# LOC100500562 Trm112p-like protein, Glycine max

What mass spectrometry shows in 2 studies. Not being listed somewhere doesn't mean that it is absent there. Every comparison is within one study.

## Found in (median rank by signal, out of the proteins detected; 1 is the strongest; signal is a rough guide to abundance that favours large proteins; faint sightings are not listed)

- radicle [no. 1500 of 3100 (1 study)]

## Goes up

- roots including hypocotyl of 4-day-old soybean seedlings, cultivar Enrei; flooding (2 days) vs non-flooded, in wild type: 1.7x (n=3)
- roots including hypocotyl of 4-day-old soybean seedlings, flooding-tolerant mutant line; flooding (2 days) vs non-flooded, in mutant line: 2x (n=3)